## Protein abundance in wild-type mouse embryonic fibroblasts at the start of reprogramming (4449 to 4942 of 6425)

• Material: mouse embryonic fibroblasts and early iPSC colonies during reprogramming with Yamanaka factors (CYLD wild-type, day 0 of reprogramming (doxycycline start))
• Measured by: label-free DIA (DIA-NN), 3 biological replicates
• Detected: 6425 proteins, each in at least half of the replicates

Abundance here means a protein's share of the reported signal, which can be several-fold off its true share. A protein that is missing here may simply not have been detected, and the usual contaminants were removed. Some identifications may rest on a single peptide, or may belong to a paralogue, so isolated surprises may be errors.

Bnip1: 18 ppm; Odf2: 18 ppm; Pop7: 18 ppm; Mtnd5: 18 ppm; Mvk: 18 ppm, seen in 2 of 3; Ppp2r2d: 18 ppm, seen in 2 of 3; Man2c1: 18 ppm; Efnb1: 18 ppm; Agpat5: 18 ppm; Tapt1: 18 ppm; Necap1: 18 ppm; Ublcp1: 18 ppm; Dock11: 18 ppm; Slc44a1: 18 ppm; Manba: 18 ppm; Lipt2: 18 ppm; Cdk7: 18 ppm.
Abcb10: 18 ppm; Dsp: 18 ppm; Pter: 18 ppm; Lrrc8c: 18 ppm; Jpt1: 18 ppm, seen in 2 of 3; Ptges2: 18 ppm; Phf2: 18 ppm; Tango2: 18 ppm; Slc29a1: 18 ppm; Pon3: 18 ppm; Inpp5f: 18 ppm; RO60: 18 ppm; Drosha: 18 ppm; Rnaseh2a: 18 ppm; Ergic2: 18 ppm; Q80WR5 (UPF0688 protein C1orf174 homolog): 18 ppm; Asah2: 18 ppm.
Sgo2a: 18 ppm; Cept1: 18 ppm; Commd1: 18 ppm; Timm8a1: 18 ppm; Rbm33: 18 ppm; Trim32: 18 ppm; Poglut3: 18 ppm; Asap2: 18 ppm; Ephb4: 18 ppm; Anpep: 18 ppm; Rpusd3: 18 ppm; Rhoj: 18 ppm; Col4a3: 18 ppm; Crmp1: 18 ppm; Nfib: 18 ppm; Smurf1: 18 ppm; Cenpv: 18 ppm.
Ptk2b: 17 ppm; Tbc1d17: 17 ppm; Plscr1: 17 ppm; Yeats4: 17 ppm; Slc27a1/Slc27a4: 17 ppm; Dffa: 17 ppm; Lrrc8d: 17 ppm; Lsm14b: 17 ppm; Ttpal: 17 ppm; Arih2: 17 ppm; Lrrfip2: 17 ppm; Twf2: 17 ppm; Vps45: 17 ppm; Ndufa11: 17 ppm; Scfd2: 17 ppm; Nectin3: 17 ppm; Apc: 17 ppm.
Tdrkh: 17 ppm, seen in 2 of 3; Dab2ip: 17 ppm; Slfn9: 17 ppm; Gpc1: 17 ppm; Gosr2: 17 ppm; Scarb2: 17 ppm; Clk3: 17 ppm; Lmbrd2: 17 ppm; Mcc: 17 ppm; Marcksl1: 17 ppm; Spc25: 17 ppm; Ube2g2: 17 ppm; Ugt1a7: 17 ppm; Cuedc2: 17 ppm, seen in 2 of 3; Slc33a1: 17 ppm; Ppil4: 17 ppm; Obsl1: 17 ppm.
Ttc3: 17 ppm; Kcmf1: 17 ppm; Col11a2: 17 ppm; Xylt1: 17 ppm; Ncapg2: 17 ppm; Mycbp2: 17 ppm; Gid4: 17 ppm; Itgb6: 17 ppm; Cop1: 17 ppm; Coro6/Coro1c: 17 ppm, seen in 2 of 3; Daam1: 17 ppm; Ahsa2: 17 ppm; Mrtfa: 17 ppm; Smc5: 17 ppm; Abhd4: 17 ppm; Pip4k2b: 17 ppm; Sgta: 17 ppm.
Slc7a6: 17 ppm; Patl1: 17 ppm; Dhtkd1/Ist1: 17 ppm; Rassf8: 17 ppm; Tll1: 17 ppm; Tma7: 17 ppm; Slc38a4: 17 ppm; Abraxas1: 17 ppm; H2-K1: 17 ppm; Lcp1/Pls3: 17 ppm; Nudt9: 17 ppm; Slu7: 17 ppm; Sptbn2: 17 ppm; Zmynd11: 17 ppm; Ercc5: 17 ppm; Polr2h: 17 ppm; Git1: 17 ppm.
Vma12: 17 ppm; Rps6kb2: 17 ppm; Mlst8: 17 ppm; Cdk9: 17 ppm; Fyttd1: 17 ppm; Eef1akmt1: 17 ppm; Ptbp2: 17 ppm; Tbc1d2: 17 ppm; Tbpl1: 17 ppm; Eef1akmt2: 17 ppm; Fitm2: 17 ppm; Stard13: 17 ppm; Prpf39: 17 ppm; Stk10: 17 ppm; Znf182: 17 ppm; Sox2/Sox21: 17 ppm, seen in 2 of 3; Arl6ip6: 17 ppm.
Maz: 17 ppm; Mrpl46: 17 ppm; Bub1b: 17 ppm; Chchd1: 17 ppm; Arhgef18: 17 ppm; Dip2a: 17 ppm; Zfhx3: 17 ppm; Mrrf: 17 ppm; Coa5: 17 ppm; Myo18a: 17 ppm; Rc3h1: 17 ppm, seen in 2 of 3; Med6: 17 ppm; Ndrg2: 17 ppm, seen in 2 of 3; Mrpl43: 17 ppm; Rlig1: 17 ppm; Ube2b: 17 ppm; Iqgap3: 16 ppm.
Uqcc5: 16 ppm; Sde2: 16 ppm; Clasrp: 16 ppm; Gpnmb: 16 ppm; Lars2: 16 ppm; Alas1: 16 ppm; Col8a1: 16 ppm; Cltb: 16 ppm; Tbc1d1: 16 ppm; Wdr70: 16 ppm; Nadk: 16 ppm; Hmgcl: 16 ppm; Arl6: 16 ppm; Gan: 16 ppm; Lrrk2: 16 ppm; Csf1: 16 ppm; Naga: 16 ppm.
Pold1: 16 ppm; Golph3l: 16 ppm; Reep4: 16 ppm; Evi5: 16 ppm, seen in 2 of 3; Ptcd1: 16 ppm; Itgb4: 16 ppm, seen in 2 of 3; Pnpo: 16 ppm; Sulf2: 16 ppm; Eps15: 16 ppm; Cog5: 16 ppm; Tarbp2: 16 ppm; Adgra2: 16 ppm; Lipt1: 16 ppm; Ubr3: 16 ppm; Kdm5c: 16 ppm; Pi4k2b: 16 ppm; Ppt1: 16 ppm.
Noa1: 16 ppm; Mapk9: 16 ppm; Med23: 16 ppm; Vps28: 16 ppm; Mterf3: 16 ppm; Znf22: 16 ppm; Alg10b: 16 ppm; Asap1: 16 ppm; Mark4: 16 ppm; Ptprz1: 16 ppm; Ubqln1: 16 ppm, seen in 2 of 3; L3hypdh: 16 ppm; Tprg1l: 16 ppm; Pear1: 16 ppm; Rps6kb1: 16 ppm; Ophn1: 16 ppm; Mex3d: 16 ppm.
Ppp3cb: 16 ppm; Rictor: 16 ppm; Sash1: 16 ppm; Ppp1r13l: 16 ppm; Ocrl: 16 ppm; Acbd5: 16 ppm; Zfp217: 16 ppm; Coq8b: 16 ppm; Nudt5: 16 ppm; Hmces: 16 ppm; Isy1: 16 ppm; Ints10: 16 ppm; Chd8: 16 ppm; Ndst1: 16 ppm; Ddx28: 16 ppm; Lsm11: 16 ppm; Galnt10: 16 ppm.
Q5XFZ0 (UPF0711 protein C18orf21 homolog): 16 ppm; Cobl: 16 ppm; Topbp1: 16 ppm; Kmt2b: 16 ppm; Bnip2: 16 ppm; Pold2: 16 ppm; Cnnm3/Cnnm4: 16 ppm; Arhgef25: 16 ppm; Vezf1: 16 ppm; Crebbp: 16 ppm; Sars2: 16 ppm; Fhip2a: 16 ppm; Adam15: 16 ppm; Myo19: 16 ppm, seen in 2 of 3; Cnot9: 16 ppm, seen in 2 of 3; Fbn2: 16 ppm; Glrx: 16 ppm.
Ints11: 16 ppm, seen in 2 of 3; Ppp3ca: 16 ppm; Vps16: 16 ppm; Prickle2: 16 ppm; Cd80: 16 ppm; Gnpnat1: 16 ppm; Cbr4: 16 ppm; Ehmt1: 16 ppm; Saal1: 16 ppm; Ercc1: 16 ppm; Ext2: 16 ppm; Slc35f6: 16 ppm; Agap1: 16 ppm; Ccdc167: 16 ppm; Srsf11: 15 ppm; Ccdc186: 15 ppm; Tcn2: 15 ppm.
Pik3r1: 15 ppm; Rnaseh2b: 15 ppm; Mrpl52: 15 ppm; Khdc4: 15 ppm; Cog2: 15 ppm; Gadd45gip1: 15 ppm; Pithd1: 15 ppm; Rybp: 15 ppm; Syde1: 15 ppm; Rps6kc1: 15 ppm; Vmn1r193: 15 ppm; Ppp2r5e: 15 ppm; Man2b2: 15 ppm; Ctsf: 15 ppm; Atm: 15 ppm; Tfpi: 15 ppm; Pcyt1a: 15 ppm.
Cenpa: 15 ppm; Fto: 15 ppm; Pikfyve: 15 ppm; Ehbp1/Ehbp1l1: 15 ppm; Map3k3: 15 ppm; Slc20a1: 15 ppm; Kdm6b: 15 ppm; Bles03: 15 ppm; Cacna1b/Cacna1a: 15 ppm; Arfgef2: 15 ppm; Smim26: 15 ppm; Glul: 15 ppm; Fam76a: 15 ppm; Cnot10: 15 ppm; Bphl: 15 ppm; Mrps11: 15 ppm; Stk38: 15 ppm.
Elp6: 15 ppm; Tprn: 15 ppm; Noct: 15 ppm; Dcaf7: 15 ppm; Xpot: 15 ppm; Spry2: 15 ppm; Galnt4: 15 ppm; Syne2: 15 ppm; Ube3c: 15 ppm; Tmed1: 15 ppm; Zfand3: 15 ppm; Pdpr: 15 ppm; Rchy1: 15 ppm, seen in 2 of 3; Arhgap31: 15 ppm; Vangl2: 15 ppm; Stx2: 15 ppm; Trpm7: 15 ppm.
Ak5: 15 ppm, seen in 2 of 3; Slc16a1: 15 ppm; Prpf18: 15 ppm; Vps13c: 15 ppm; Lias: 15 ppm; Nkx2-8: 15 ppm, seen in 2 of 3; Zdhhc3: 15 ppm; Pomt1: 15 ppm; Ncdn: 15 ppm; Rb1: 15 ppm; Trappc6b: 15 ppm; Dpy19l4: 15 ppm; Aven: 15 ppm, seen in 2 of 3; Krba1: 15 ppm; Pfkm: 15 ppm; Naprt: 15 ppm, seen in 2 of 3; Dym: 15 ppm.
Sbno2: 15 ppm; Trappc13: 15 ppm; Sirt5: 15 ppm; Rtn4ip1: 15 ppm; Q9CWU4 (UPF0690 protein C1orf52 homolog): 15 ppm; Lrrc32: 15 ppm, seen in 2 of 3; Spats2l: 15 ppm; Leprot: 15 ppm; Fgd3: 15 ppm; Rabl6: 15 ppm; Cd55: 15 ppm, seen in 2 of 3; Tars2: 15 ppm; Sap130: 15 ppm; Dars2: 15 ppm; Dhx16: 15 ppm; Gpr149: 15 ppm, seen in 2 of 3; Mettl9: 15 ppm.
Apoo: 15 ppm; Cep128: 15 ppm, seen in 2 of 3; Dipk2a: 15 ppm; Pan3: 15 ppm; Bccip: 15 ppm; Cfap36: 15 ppm, seen in 2 of 3; Fyn/Yes1: 15 ppm; Csnk1g3: 15 ppm; Lsp1: 15 ppm; Maged2: 15 ppm; Zmym2: 15 ppm; Ppil3: 15 ppm; Rprd2: 15 ppm; Fbxo6: 15 ppm; C1galt1c1: 15 ppm; Bmpr2: 15 ppm; Taf6: 15 ppm.
Senp5: 15 ppm; Brap: 15 ppm; Ephb2: 15 ppm; Ciz1: 15 ppm; Pcdh19: 15 ppm; Epb41: 15 ppm; Tgfbr2: 15 ppm; Dicer1: 15 ppm; Mlf2: 15 ppm; Emb: 15 ppm; Taf4b: 15 ppm; Rusf1: 15 ppm; Rabl3: 15 ppm; Golga1: 15 ppm; Gnao1: 15 ppm; Kdm3b: 15 ppm; Acap2: 15 ppm.
Ino80: 15 ppm; Hmbox1: 15 ppm; Fam133b: 15 ppm; Tnk2: 15 ppm; Srbd1: 15 ppm; Klhl9: 15 ppm; Nucb2: 15 ppm, seen in 2 of 3; Arrb1: 15 ppm; Selenot: 15 ppm; Atp7a: 15 ppm; Ep400: 14 ppm; Letmd1: 14 ppm; Alg9: 14 ppm; Tcf25: 14 ppm; Colec12: 14 ppm; Sdcbp: 14 ppm; Serinc3: 14 ppm.
Dnmt3a: 14 ppm; Tcf12: 14 ppm; Igfbp3: 14 ppm; Zwint: 14 ppm; Rell1: 14 ppm; Luc7l: 14 ppm; Eif4ebp1: 14 ppm, seen in 2 of 3; Slc4a4: 14 ppm; Caskin2: 14 ppm; Trim23: 14 ppm, seen in 2 of 3; Yrdc: 14 ppm, seen in 2 of 3; Dnm3: 14 ppm; Tnfrsf1a: 14 ppm, seen in 2 of 3; Vps18: 14 ppm; Tssc4: 14 ppm; Alg1: 14 ppm; Pdzrn3: 14 ppm.
Or4k37: 14 ppm; Sgcb: 14 ppm; Nelfb: 14 ppm; Herc1: 14 ppm; Chd1l: 14 ppm; Chpf2: 14 ppm; Nelfcd: 14 ppm; Acsf3: 14 ppm; Prkag1: 14 ppm; Bckdha: 14 ppm; Farp2: 14 ppm; Vps72: 14 ppm; Chek1: 14 ppm; Vps53: 14 ppm; Ankrd50: 14 ppm; Rbm12b2: 14 ppm; Sc5d: 14 ppm.
Ablim1: 14 ppm; Smg7: 14 ppm; Pard6g: 14 ppm; Cgnl1: 14 ppm; Cbx8: 14 ppm; Usp36: 14 ppm; Plpp2: 14 ppm; Hgsnat: 14 ppm; Nufip1: 14 ppm; Eya3: 14 ppm; Cnot11: 14 ppm; Cmss1: 14 ppm; Eapp: 14 ppm, seen in 2 of 3; Virma: 14 ppm; Ipo8: 14 ppm; Kri1: 14 ppm; Fahd1: 14 ppm.
Chtf18: 14 ppm; Wars2: 14 ppm; Rufy1: 14 ppm; Fam177a1: 14 ppm; Avl9: 14 ppm; Fam83h: 14 ppm, seen in 2 of 3; Lrp10: 14 ppm; Dnajc21: 14 ppm; Slc31a1: 14 ppm; Parp12: 14 ppm; Cyld: 14 ppm; Znf346: 14 ppm; Cars2: 14 ppm; Ngly1: 14 ppm; Rlim: 14 ppm; Ube2d1: 14 ppm; Ccdc97: 14 ppm.
Pros1: 14 ppm, seen in 2 of 3; Cenpe: 14 ppm; Adamts1: 14 ppm, seen in 2 of 3; Pja1/Pja2: 14 ppm; Pir: 14 ppm; Zdhhc17: 14 ppm; Erf: 14 ppm; Anxa8: 14 ppm; Ttc1: 14 ppm; Tgfb3: 14 ppm; Tm2d2: 14 ppm; Wwp2: 14 ppm; Ints7: 14 ppm; Pnpla6: 14 ppm; Ttc5: 14 ppm; Dgcr8: 14 ppm; Cdk8: 14 ppm.
Hmgn3: 14 ppm; Mettl26: 14 ppm; Tdrd7: 14 ppm; Ctu2: 14 ppm; Pex16: 14 ppm; Nkd2: 14 ppm, seen in 2 of 3; Znf592: 14 ppm; Dgke: 14 ppm; Golga7: 14 ppm; Smg6: 14 ppm; Gpn1: 14 ppm; Pigg: 14 ppm; Coa6: 14 ppm; Dnaja4: 14 ppm; Mospd1: 14 ppm, seen in 2 of 3; Hdhd2: 14 ppm; Ppox: 14 ppm.
Tmem101: 14 ppm.